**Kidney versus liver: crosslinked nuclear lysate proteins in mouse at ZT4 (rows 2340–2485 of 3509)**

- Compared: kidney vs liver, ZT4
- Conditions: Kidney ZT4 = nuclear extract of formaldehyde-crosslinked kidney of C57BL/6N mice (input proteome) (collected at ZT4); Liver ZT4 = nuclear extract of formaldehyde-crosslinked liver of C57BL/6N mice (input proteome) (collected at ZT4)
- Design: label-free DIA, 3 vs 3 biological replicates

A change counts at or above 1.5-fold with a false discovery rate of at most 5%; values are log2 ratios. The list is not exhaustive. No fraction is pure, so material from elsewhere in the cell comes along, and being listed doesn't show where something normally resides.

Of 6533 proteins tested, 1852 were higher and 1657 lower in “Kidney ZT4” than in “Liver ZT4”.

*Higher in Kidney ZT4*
- Actg2 Actin, gamma-enteric smooth muscle [P63268] — +1.1, 3/3 agree, q=0.0003
- Pttg1ip Pituitary tumor-transforming gene 1 protein-interacting protein [Q8R143] — +1.1, 3/3 agree, q=0.03
- Mrpl42 Large ribosomal subunit protein mL42 [Q9CPV3] — +1.1, 3/3 agree, q=0.02
- Camk1 Calcium/calmodulin-dependent protein kinase type 1 [Q91YS8] — +1.1, 3/3 agree, q=0.0006
- Mcur1 Mitochondrial calcium uniporter regulator 1 [Q9CXD6] — +1.1, 3/3 agree, q=0.01
- Appl1 DCC-interacting protein 13-alpha [Q8K3H0] — +1.1, 3/3 agree, q=0.001
- Dst Dystonin [Q91ZU6] — +1.1, 3/3 agree, q=0.001
- Rabep2 Rab GTPase-binding effector protein 2 [Q91WG2] — +1.1, 3/3 agree, q=0.0005
- Aco2 Aconitate hydratase, mitochondrial [Q99KI0] — +1.1, 3/3 agree, q=0.0003
- Rras Ras-related protein R-Ras [P10833] — +1.1, 3/3 agree, q=0.005
- Rab2a Ras-related protein Rab-2A [P53994] — +1.1, 3/3 agree, q=0.0005
- Mrps6 Small ribosomal subunit protein bS6m [P58064] — +1.1, 3/3 agree, q=0.001
- Ptp4a2 Protein tyrosine phosphatase type IVA 2 [O70274] — +1.1, 3/3 agree, q=0.001
- Plekhf2 Pleckstrin homology domain-containing family F member 2 [Q91WB4] — +1.1, 3/3 agree, q=0.005
- Lsm2 U6 snRNA-associated Sm-like protein LSm2 [O35900] — +1.1, 3/3 agree, q=0.008
- Arhgef5 Rho guanine nucleotide exchange factor 5 [E9Q7D5] — +1.1, 3/3 agree, q=0.004
- Acsm3 Acyl-coenzyme A synthetase ACSM3, mitochondrial [Q3UNX5] — +1.1, 3/3 agree, q=0.0004
- Chmp5 Charged multivesicular body protein 5 [Q9D7S9] — +1.1, 3/3 agree, q=0.004
- Samd4b Protein Smaug homolog 2 [Q80XS6] — +1.1, 3/3 agree, q=0.002
- Atox1 Copper transport protein ATOX1 [O08997] — +1.1, 3/3 agree, q=0.001
- Anxa11 Annexin A11 [P97384] — +1.1, 3/3 agree, q=0.0006
- Ndufab1 Acyl carrier protein, mitochondrial [Q9CR21] — +1.1, 3/3 agree, q=0.001
- Znf24 Zinc finger protein 24 [Q91VN1] — +1.0, 3/3 agree, q=0.004
- Q8C3W1 Uncharacterized protein C1orf198 homolog — +1.0, 3/3 agree, q=0.001
- Sdhaf1 Succinate dehydrogenase assembly factor 1, mitochondrial [Q3U276] — +1.0, 3/3 agree, q=0.03
- Serpina3n Serine protease inhibitor A3N [Q91WP6] — +1.0, 3/3 agree, q=0.006
- Mgam Maltase-glucoamylase [A0A571BF69] — +1.0, 3/3 agree, q=0.01
- Ppp1r12a Protein phosphatase 1 regulatory subunit 12A [Q9DBR7] — +1.0, 3/3 agree, q=0.0004
- Gpatch11 G patch domain-containing protein 11 [Q3UFS4] — +1.0, 3/3 agree, q=0.04
- Ywhae 14-3-3 protein epsilon [P62259] — +1.0, 3/3 agree, q=0.0008
- Col4a1 Collagen alpha-1(IV) chain [P02463] — +1.0, 3/3 agree, q=0.002
- Zfp362 Zinc finger protein 362 [B1ASA5] — +1.0, 3/3 agree, q=0.01
- Stxbp6 Syntaxin-binding protein 6 [Q8R3T5] — +1.0, 3/3 agree, q=0.001
- Smap Small acidic protein [Q9R0P4] — +1.0, 3/3 agree, q=0.001
- Jpt2 Jupiter microtubule associated homolog 2 [Q6PGH2] — +1.0, 3/3 agree, q=0.004
- Uxs1 UDP-glucuronic acid decarboxylase 1 [Q91XL3] — +1.0, 3/3 agree, q=0.003
- Chmp7 Charged multivesicular body protein 7 [Q8R1T1] — +1.0, 3/3 agree, q=0.003
- Dguok Deoxyguanosine kinase, mitochondrial [Q9QX60] — +1.0, 3/3 agree, q=0.0004
- Fbln1 Fibulin-1 [Q08879] — +1.0, 3/3 agree, q=0.0007
- Taldo1 Transaldolase [Q93092] — +1.0, 3/3 agree, q=0.002
- Rab33b Ras-related protein Rab-33B [O35963] — +1.0, 3/3 agree, q=0.007
- Naalad2 N-acetylated-alpha-linked acidic dipeptidase 2 [Q9CZR2] — +1.0, 3/3 agree, q=0.007
- Sptan1 Spectrin alpha chain, non-erythrocytic 1 [P16546] — +1.0, 3/3 agree, q=0.0001
- Slc22a8 Organic anion transporter 3 [O88909] — +1.0, 3/3 agree, q=0.005
- Dhfr Dihydrofolate reductase [P00375] — +1.0, 3/3 agree, q=0.002
- Fto Alpha-ketoglutarate-dependent dioxygenase FTO [Q8BGW1] — +1.0, 3/3 agree, q=0.05
- Entpd5 Ectonucleoside triphosphate diphosphohydrolase 5 [Q9WUZ9] — +1.0, 3/3 agree, q=0.0005
- Twf1 Twinfilin-1 [Q91YR1] — +1.0, 3/3 agree, q=0.001
- Dmac2l ATP synthase subunit s, mitochondrial [Q9CRA7] — +1.0, 3/3 agree, q=0.001
- Ndufa8 NADH dehydrogenase [ubiquinone] 1 alpha subcomplex subunit 8 [Q9DCJ5] — +1.0, 3/3 agree, q=0.004
- Pde8a High affinity cAMP-specific and IBMX-insensitive 3',5'-cyclic phosphodiesterase 8A [O88502] — +1.0, 3/3 agree, q=0.005
- Glyat Glycine N-acyltransferase [Q91XE0] — +1.0, 3/3 agree, q=0.0001
- Mtpn Myotrophin [P62774] — +1.0, 3/3 agree, q=0.004
- Vps29 Vacuolar protein sorting-associated protein 29 [Q9QZ88] — +1.0, 3/3 agree, q=0.002
- C2cd2l Phospholipid transfer protein C2CD2L [Q80X80] — +1.0, 3/3 agree, q=0.0006
- Dynll2 Dynein light chain 2, cytoplasmic [Q9D0M5] — +1.0, 3/3 agree, q=0.0003
- Hpx Hemopexin [Q91X72] — +1.0, 3/3 agree, q=0.001
- Cdk4 Cyclin-dependent kinase 4 [P30285] — +1.0, 3/3 agree, q=0.0008
- Patj InaD-like protein [Q63ZW7] — +1.0, 3/3 agree, q=0.0005
- Hmbox1 Homeobox-containing protein 1 [Q8BJA3] — +1.0, 3/3 agree, q=0.002
- Ccdc134 Coiled-coil domain-containing protein 134 [Q8C7V8] — +1.0, 3/3 agree, q=0.01
- Polr2i DNA-directed RNA polymerase II subunit RPB9 [P60898] — +1.0, 3/3 agree, q=0.0007
- Agt Angiotensinogen [P11859] — +1.0, 3/3 agree, q=0.004
- Dpysl2 Dihydropyrimidinase-related protein 2 [O08553] — +1.0, 3/3 agree, q=0.0004
- Manba Beta-mannosidase [Q8K2I4] — +1.0, 3/3 agree, q=0.04
- Phpt1 14 kDa phosphohistidine phosphatase [Q9DAK9] — +1.0, 3/3 agree, q=0.005
- Slc25a17 Peroxisomal membrane protein PMP34 [O70579] — +1.0, 3/3 agree, q=0.01
- Rab22a Ras-related protein Rab-22A [P35285] — +1.0, 3/3 agree, q=0.009
- Rbfa Putative ribosome-binding factor A, mitochondrial [Q6P3B9] — +1.0, 3/3 agree, q=0.005
- Fis1 Mitochondrial fission 1 protein [Q9CQ92] — +1.0, 3/3 agree, q=0.002
- F12 Coagulation factor XII [Q80YC5] — +1.0, 3/3 agree, q=0.002
- Ckap4 Cytoskeleton-associated protein 4 [Q8BMK4] — +1.0, 3/3 agree, q=0.0005
- Chchd3 MICOS complex subunit Mic19 [Q9CRB9] — +1.0, 3/3 agree, q=0.002

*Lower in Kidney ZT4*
- Ep400 E1A-binding protein p400 [Q8CHI8] — -1.0, 3/3 agree, q=0.008
- Pnpt1 Polyribonucleotide nucleotidyltransferase 1, mitochondrial [Q8K1R3] — -1.0, 3/3 agree, q=0.01
- Ces1d Carboxylesterase 1D [Q8VCT4] — -1.0, 3/3 agree, q=0.0008
- Grb14 Growth factor receptor-bound protein 14 [Q9JLM9] — -1.0, 3/3 agree, q=0.01
- Rpl13a Large ribosomal subunit protein uL13 [P19253] — -1.0, 3/3 agree, q=0.02
- Pml Protein PML [Q60953] — -1.0, 3/3 agree, q=0.0008
- Thrsp Thyroid hormone-inducible hepatic protein [Q62264] — -1.0, 3/3 agree, q=0.006
- Knop1 Lysine-rich nucleolar protein 1 [Q9Z2Q2] — -1.0, 3/3 agree, q=0.004
- Rtf2 Replication termination factor 2 [Q99K95] — -1.0, 3/3 agree, q=0.005
- Bckdha 2-oxoisovalerate dehydrogenase subunit alpha, mitochondrial [P50136] — -1.0, 3/3 agree, q=0.0007
- Copg2 Coatomer subunit gamma-2 [Q9QXK3] — -1.0, 3/3 agree, q=0.008
- H1-5 Histone H1.5 [P43276] — -1.0, 3/3 agree, q=0.002
- Lsg1 Large subunit GTPase 1 homolog [Q3UM18] — -1.0, 3/3 agree, q=0.003
- Prodh Proline dehydrogenase 1, mitochondrial [Q9WU79] — -1.0, 3/3 agree, q=0.0002
- Dhx29 ATP-dependent RNA helicase DHX29 [Q6PGC1] — -1.0, 3/3 agree, q=0.005
- Zw10 Centromere/kinetochore protein zw10 homolog [O54692] — -1.0, 3/3 agree, q=0.002
- Arap1 Arf-GAP with Rho-GAP domain, ANK repeat and PH domain-containing protein 1 [Q4LDD4] — -1.0, 2/2 agree, q=0.01
- Dapk1 Death-associated protein kinase 1 [Q80YE7] — -1.0, 3/3 agree, q=0.006
- Rps25 Small ribosomal subunit protein eS25 [P62852] — -1.0, 3/3 agree, q=0.0003
- Nnt NAD(P) transhydrogenase, mitochondrial [Q61941] — -1.0, 3/3 agree, q=0.009
- Fah Fumarylacetoacetase [P35505] — -1.0, 3/3 agree, q=0.0002
- Rps23 Small ribosomal subunit protein uS12 [P62267] — -1.0, 3/3 agree, q=0.004
- Tmed5 Transmembrane emp24 domain-containing protein 5 [Q9CXE7] — -1.0, 3/3 agree, q=0.008
- Fyco1 FYVE and coiled-coil domain-containing protein 1 [Q8VDC1] — -1.0, 3/3 agree, q=0.004
- Shtn1 Shootin-1 [Q8K2Q9] — -1.0, 3/3 agree, q=0.002
- Ccdc88c Protein Daple [Q6VGS5] — -1.0, 3/3 agree, q=0.01
- Gtf2h1 General transcription factor IIH subunit 1 [Q9DBA9] — -1.0, 3/3 agree, q=0.01
- Manf Mesencephalic astrocyte-derived neurotrophic factor [Q9CXI5] — -1.0, 3/3 agree, q=0.002
- Tkt Transketolase [P40142] — -1.0, 3/3 agree, q=0.002
- Vps13d Isoform of B1ART2, Vacuolar protein sorting 13D [B1ART1] — -1.0, 3/3 agree, q=0.007
- Kyat3 Kynurenine--oxoglutarate transaminase 3 [Q71RI9] — -1.0, 3/3 agree, q=0.004
- Sec31a Protein transport protein Sec31A [Q3UPL0] — -1.0, 3/3 agree, q=0.0004
- Pithd1 PITH domain-containing protein 1 [Q8BWR2] — -1.0, 3/3 agree, q=0.01
- Cct5 T-complex protein 1 subunit epsilon [P80316] — -1.0, 3/3 agree, q=0.001
- Tma16 Translation machinery-associated protein 16 [Q9CR02] — -1.0, 3/3 agree, q=0.04
- Flt4 Vascular endothelial growth factor receptor 3 [P35917] — -1.0, 3/3 agree, q=0.02
- Paxbp1 PAX3- and PAX7-binding protein 1 [P58501] — -0.9, 3/3 agree, q=0.002
- Lurap1l Leucine rich adaptor protein 1-like [Q8K2P1] — -0.9, 3/3 agree, q=0.002
- Cct3 T-complex protein 1 subunit gamma [P80318] — -0.9, 3/3 agree, q=0.001
- Tubgcp3 Gamma-tubulin complex component 3 [P58854] — -0.9, 2/2 agree, q=0.02
- Trim26 Tripartite motif-containing protein 26 [Q99PN3] — -0.9, 3/3 agree, q=0.04
- Utp6 U3 small nucleolar RNA-associated protein 6 homolog [Q8VCY6] — -0.9, 2/2 agree, q=0.03
- Chd4 Chromodomain-helicase-DNA-binding protein 4 [Q6PDQ2] — -0.9, 3/3 agree, q=0.003
- Gart Trifunctional purine biosynthetic protein adenosine-3 [Q64737] — -0.9, 3/3 agree, q=0.01
- Ago2 Protein argonaute-2 [Q8CJG0] — -0.9, 3/3 agree, q=0.009
- Dcakd Dephospho-CoA kinase domain-containing protein [Q8BHC4] — -0.9, 3/3 agree, q=0.005
- Ddx39b Spliceosome RNA helicase Ddx39b [Q9Z1N5] — -0.9, 3/3 agree, q=0.0005
- Marchf5 E3 ubiquitin-protein ligase MARCHF5 [Q3KNM2] — -0.9, 3/3 agree, q=0.01
- Gnpnat1 Glucosamine 6-phosphate N-acetyltransferase [Q9JK38] — -0.9, 3/3 agree, q=0.005
- Htatip2 Protein HTATIP2 [Q9Z2G9] — -0.9, 3/3 agree, q=0.0007
- Arih2 E3 ubiquitin-protein ligase ARIH2 [Q9Z1K6] — -0.9, 3/3 agree, q=0.004
- Ftl1 Ferritin light chain 1 [P29391] — -0.9, 3/3 agree, q=0.04
- Efl1 Elongation factor-like GTPase 1 [Q8C0D5] — -0.9, 3/3 agree, q=0.007
- Skap2 Src kinase-associated phosphoprotein 2 [Q3UND0] — -0.9, 3/3 agree, q=0.003
- Umps Uridine 5'-monophosphate synthase [P13439] — -0.9, 3/3 agree, q=0.0009
- Gnb4 Guanine nucleotide-binding protein subunit beta-4 [P29387] — -0.9, 2/2 agree, q=0.04
- Kmt2c Histone-lysine N-methyltransferase 2C [Q8BRH4] — -0.9, 2/2 agree, q=0.03
- Nhp2 H/ACA ribonucleoprotein complex subunit 2 [Q9CRB2] — -0.9, 3/3 agree, q=0.002
- Ssrp1 FACT complex subunit SSRP1 [Q08943] — -0.9, 3/3 agree, q=0.0008
- Man1a2 Mannosyl-oligosaccharide 1,2-alpha-mannosidase IB [P39098] — -0.9, 3/3 agree, q=0.03
- Krcc1 Lysine-rich coiled-coil protein 1 [Q99JT5] — -0.9, 3/3 agree, q=0.03
- Kti12 Protein KTI12 homolog [Q9D1R2] — -0.9, 3/3 agree, q=0.003
- Bzw1 eIF5-mimic protein 2 [Q9CQC6] — -0.9, 3/3 agree, q=0.0005
- Cat Catalase [P24270] — -0.9, 3/3 agree, q=0.0009
- Hnrnpu Heterogeneous nuclear ribonucleoprotein U [Q8VEK3] — -0.9, 3/3 agree, q=0.0004
- Ngdn Neuroguidin [Q9DB96] — -0.9, 3/3 agree, q=0.01
- Pex16 Peroxisomal membrane protein PEX16 [Q91XC9] — -0.9, 3/3 agree, q=0.008
- Focad Focadhesin [A2AKG8] — -0.9, 2/2 agree, q=0.04
- Lipt1 Lipoyl amidotransferase LIPT1, mitochondrial [Q8VCM4] — -0.9, 3/3 agree, q=0.005
- Rcc1l RCC1-like G exchanging factor-like protein [Q9CYF5] — -0.9, 3/3 agree, q=0.05
- Afg3l2 Mitochondrial inner membrane m-AAA protease component AFG3L2 [Q8JZQ2] — -0.9, 3/3 agree, q=0.0007
- Ecpas Proteasome adapter and scaffold protein ECM29 [Q6PDI5] — -0.9, 3/3 agree, q=0.004
- Pdlim1 PDZ and LIM domain protein 1 [O70400] — -0.9, 3/3 agree, q=0.002